# Plasma lipids of Costa Rican women without metabolic syndrome (positive-mode lipidomics)

These samples are plasma from non-smoking adult women without metabolic syndrome. The women were controls in a population-based myocardial infarction case-control study in Costa Rica, in which circulating lipids are examined against dietary patterns. Profiling used reversed-phase LC-MS in positive ion mode, suited to triglycerides, sphingomyelins, lysophospholipids and cholesteryl esters.

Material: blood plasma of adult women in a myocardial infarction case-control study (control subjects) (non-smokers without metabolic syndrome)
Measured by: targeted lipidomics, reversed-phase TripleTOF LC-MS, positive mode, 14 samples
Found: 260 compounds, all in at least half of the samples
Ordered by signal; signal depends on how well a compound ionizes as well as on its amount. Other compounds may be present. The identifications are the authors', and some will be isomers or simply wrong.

| Name | Seen in |
| --- | --- |
| PC 36:2 | 14/14 |
| TG 52:3 | 14/14 |
| TG 52:2 | 14/14 |
| SM 34:1 | 14/14 |
| TG 52:4 | 14/14 |
| LPC 16:0 | 14/14 |
| TG 50:2 | 14/14 |
| TG 50:3 | 14/14 |
| LPC 18:0 | 14/14 |
| TG 50:1 | 14/14 |
| TG 54:4 | 14/14 |
| SM 42:2 | 14/14 |
| CE 18:2 | 14/14 |
| LPC 18:1 | 14/14 |
| LPC 18:2 | 14/14 |
| TG 54:5 | 14/14 |
| TG 52:5 | 14/14 |
| SM 36:1 | 14/14 |
| SM 40:2 | 14/14 |
| TG 48:2 | 14/14 |
| SM 34:2 | 14/14 |
| SM 42:1 | 14/14 |
| TG 52:1 | 14/14 |
| TG 54:3 | 14/14 |
| TG 50:4 | 14/14 |
| TG 48:1 | 14/14 |
| TG 54:6 | 14/14 |
| SM 40:1 | 14/14 |
| SM 32:1 | 14/14 |
| SM 36:2 | 14/14 |
| Cer 18:1;O2/24:0 | 14/14 |
| TG 54:2 | 14/14 |
| SM 35:1 | 14/14 |
| SM 38:1 | 14/14 |
| SM 41:1 | 14/14 |
| TG 48:3 | 14/14 |
| SM 33:1 | 14/14 |
| SM 41:2 | 14/14 |
| TG 52:6 | 14/14 |
| CE 20:4 | 14/14 |
| TG 54:7 | 14/14 |
| TG 46:2 | 14/14 |
| TG 56:7 | 14/14 |
| SM 38:2 | 14/14 |
| TG 56:6 | 14/14 |
| TG 51:2 | 14/14 |
| TG 50:5 | 14/14 |
| TG 46:1 | 14/14 |
| LPC 20:4 | 14/14 |
| CE 18:1 | 14/14 |
| PE P-38:4 | 14/14 |
| TG 56:8 | 14/14 |
| SM 34:0 | 14/14 |
| TG 56:5 | 14/14 |
| PC 40:4 | 14/14 |
| PE 38:4 | 14/14 |
| TG 51:3 | 14/14 |
| Cer 42:2;O2 | 14/14 |
| DG 36:2 | 14/14 |
| SM 39:1 | 14/14 |
| TG 50:0 | 14/14 |
| PE 36:2 | 14/14 |
| TG 53:3 | 14/14 |
| LPC P-18:0 | 14/14 |
| CE 18:3 | 14/14 |
| TG 48:0 | 14/14 |
| DG 36:3 | 14/14 |
| SM 42:4 | 14/14 |
| TG 44:1 | 14/14 |
| PE 36:3 | 14/14 |
| CE 20:3 | 14/14 |
| CE 22:6 | 14/14 |
| LPC 20:3 | 14/14 |
| TG 54:1 | 14/14 |
| TG 44:2 | 14/14 |
| TG 46:3 | 14/14 |
| TG 49:2 | 14/14 |
| PE 34:2 | 14/14 |
| PE P-36:4 | 14/14 |
| PE P-38:5 | 14/14 |
| DG 34:2 | 14/14 |
| LPC 16:1 | 14/14 |
| TG 46:0 | 14/14 |
| TG 51:1 | 14/14 |
| TG 49:1 | 14/14 |
| PC 38:7 | 14/14 |
| TG 53:4 | 14/14 |
| TG 51:4 | 14/14 |
| SM 36:0 | 14/14 |
| PE P-36:2 | 14/14 |
| TG 52:0 | 14/14 |
| PE P-38:6 | 14/14 |
| PE 38:5 | 13/14 |
| PC 38:8 | 10/14 |
| LPC 22:6 | 14/14 |
| TG 54:8 | 14/14 |
| DG 36:4 | 14/14 |
| TG 53:2 | 14/14 |
| PE 36:4 | 14/14 |
| TG 56:9 | 14/14 |
| TG 56:4 | 14/14 |
| PE P-40:6 | 14/14 |
| SM 43:2 | 14/14 |
| SM 43:1 | 14/14 |
| SM 37:1 | 14/14 |
| PE 38:6 | 14/14 |
| TG 56:3 | 14/14 |
| PE 40:6 | 14/14 |
| SM 38:0 | 14/14 |
| TG 49:3 | 14/14 |
| TG 52:7 | 14/14 |
| PC 36:4 | 14/14 |
| PC 35:4 | 14/14 |
| TG 58:8 | 14/14 |
| TG 58:9 | 14/14 |
| SM 39:2 | 14/14 |
| TG 42:1 | 14/14 |
| LPE 18:2 | 14/14 |
| TG 53:5 | 14/14 |
| LPE 20:4 | 14/14 |
| TG 58:7 | 14/14 |
| PE P-38:3 | 14/14 |
| LPE 18:0 | 14/14 |
| CE 20:5 | 14/14 |
| TG 56:2 | 14/14 |
| PC 38:6 | 14/14 |
| SM 35:0 | 14/14 |
| TG 42:0 | 14/14 |
| PS 34:0 | 14/14 |
| PE P-40:5 | 14/14 |
| SM 32:2 | 14/14 |
| TG 58:10 | 14/14 |
| PE P-34:2 | 14/14 |
| PE 34:1 | 14/14 |
| PC 40:9 | 14/14 |
| TG 42:2 | 14/14 |
| DG 36:1 | 14/14 |
| TG 51:5 | 14/14 |
| LPE 22:6 | 14/14 |
| PC 36:6 | 14/14 |
| TG 40:1 | 14/14 |
| LPC 15:0 | 14/14 |
| SM 35:2 | 14/14 |
| DG 34:3 | 14/14 |
| LPC 14:0 | 14/14 |
| TG 58:6 | 14/14 |
| LPC 22:5 | 14/14 |
| PC 39:4 | 14/14 |
| SM 37:2 | 14/14 |
| PE 36:1 | 14/14 |
| PC 36:3 | 13/14 |
| PC 34:3 | 14/14 |
| TG 53:1 | 11/14 |
| LPC 18:3 | 14/14 |
| PC 32:2 | 14/14 |
| LPE 18:1 | 14/14 |
| PC 34:4 | 14/14 |
| DG 32:1 | 14/14 |
| LPE 16:0 | 14/14 |
| DG 38:5 | 14/14 |
| TG 53:6 | 13/14 |
| SM 31:1 | 14/14 |
| TG 49:4 | 14/14 |
| SM 32:0 | 14/14 |
| PC 37:6 | 14/14 |
| PC 34:5 | 14/14 |
| LPC 20:2 | 14/14 |
| CE 20:2 | 14/14 |
| CE 22:5 | 14/14 |
| TG 56:1 | 12/14 |
| SM 30:1 | 14/14 |
| SM 44:2 | 14/14 |
| TG 40:0 | 14/14 |
| PE P-34:1 | 14/14 |
| LPC 19:0 | 14/14 |
| DG 38:6 | 14/14 |
| SM 39:0 | 14/14 |
| TG 58:2 | 14/14 |
| CE 16:1 | 14/14 |
| TG 54:0 | 14/14 |
| TG 49:0 | 14/14 |
| TG 55:6 | 14/14 |
| TG 58:11 | 14/14 |
| PC 37:1 | 14/14 |
| PC 42:10 | 14/14 |
| TG 53:7 | 12/14 |
| SM 39:4 | 14/14 |
| SM 40:4 | 14/14 |
| CE 18:0 | 14/14 |
| PC 32:1 | 13/14 |
| DG 34:0 | 14/14 |
| DG 36:5 | 14/14 |
| DG 32:0 | 14/14 |
| LPC 20:1 | 14/14 |
| TG 56:10 | 13/14 |
| DG 32:2 | 14/14 |
| TG 58:5 | 14/14 |
| PC 35:5 | 11/14 |
| LPC 20:0 | 14/14 |
| CE 16:0 | 14/14 |
| SM 37:0 | 14/14 |
| SM 33:2 | 14/14 |
| Cer 34:1;O2 | 14/14 |
| SM 44:1 | 14/14 |
| PC 39:3 | 14/14 |
| PC 30:0 | 14/14 |
| PC 32:3 | 14/14 |
| PE P-40:4 | 13/14 |
| TG 60:11 | 14/14 |
| DG 36:0 | 14/14 |
| TG 55:3 | 12/14 |
| PE P-36:1 | 14/14 |
| TG 58:3 | 14/14 |
| PC 36:7 | 14/14 |
| LPC 17:1 | 14/14 |
| LPC 22:4 | 14/14 |
| DG 38:3 | 14/14 |
| PC 32:0 | 8/14 |
| PC 33:3 | 14/14 |
| TG 58:4 | 12/14 |
| DG 38:4 | 14/14 |
| LPC 24:0 | 14/14 |
| CE 22:4 | 14/14 |
| TG 53:0 | 13/14 |
| PC 42:7 | 14/14 |
| LPC 20:5 | 8/14 |
| TG 60:12 | 14/14 |
| PC 40:10 | 14/14 |
| PE P-38:2 | 13/14 |
| Cer 36:1;O2 | 14/14 |
| DG 38:2 | 14/14 |
| DG 40:7 | 14/14 |
| TG 58:1 | 14/14 |
| DG 30:0 | 14/14 |
| PE P-42:6 | 14/14 |
| TG 55:1 | 12/14 |
| SM 38:4 | 13/14 |
| PE 36:5 | 14/14 |
| DG 40:6 | 14/14 |
| DG 35:1 | 14/14 |
| LPC 22:0 | 14/14 |
| PE P-36:5 | 14/14 |
| DG 33:2 | 14/14 |
| CE 20:1 | 14/14 |
| PC 32:4 | 14/14 |
| MG 18:2 | 14/14 |
| DG 40:8 | 14/14 |
| TG 57:2 | 10/14 |
| TG 57:3 | 12/14 |
| DG 35:2 | 14/14 |
| DG 30:1 | 14/14 |
| DG 40:5 | 14/14 |
| LPC 24:1 | 14/14 |
| TG 56:0 | 14/14 |
| DG 33:1 | 14/14 |
| TG 57:1 | 10/14 |
| MG 18:1 | 14/14 |
| TG 60:1 | 14/14 |
| TG 62:14 | 13/14 |
| TG 55:2 | 7/14 |

PC 36:2 gives the strongest single signal. Besides it, the signal is dominated by triglycerides rich in 16- and 18-carbon chains, by sphingomyelins such as SM 34:1 and SM 42:2, and by lysophosphatidylcholines, which together make up the typical lipoprotein lipid pattern. Classes ionize very differently, so cholesteryl esters and other neutral lipids can rank lower than their true abundance.